== SNP1 U1 small nuclear ribonucleoprotein 70 kDa homolog in Saccharomyces cerevisiae ==

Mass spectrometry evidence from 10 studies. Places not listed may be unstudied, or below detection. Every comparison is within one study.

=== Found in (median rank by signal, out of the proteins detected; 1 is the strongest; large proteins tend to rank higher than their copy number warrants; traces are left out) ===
cultured cells — #2500 of 4000 (6 studies, 2200 to 3700)

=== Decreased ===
Zeocin vs untreated, in wild-type cells — chromatin fraction of alpha-factor G1-arrested Saccharomyces cerevisiae cells — 1.5-fold (n=3)

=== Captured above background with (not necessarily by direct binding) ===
HA-PUB1 WT pull-down vs background control pull-down — anti-HA pull-downs from Saccharomyces cerevisiae cell lysates — 8.6-fold (n=5)
HA-PUB1 mutant N pull-down vs background control pull-down — anti-HA pull-downs from Saccharomyces cerevisiae cell lysates — 2.4-fold (n=5)
telomeric DNA bait vs control DNA bait pull-down — pull-downs with DNA baits from soluble protein extracts of telomerase-negative (tlc1) Saccharomyces cerevisiae cells at senescence — quantified only in telomere bait (n=4)
FLAG-tagged Jlp2 pull-down vs HA-tagged Jlp2 control — anti-FLAG pull-downs from Saccharomyces cerevisiae cells — 7.6-fold (n=4)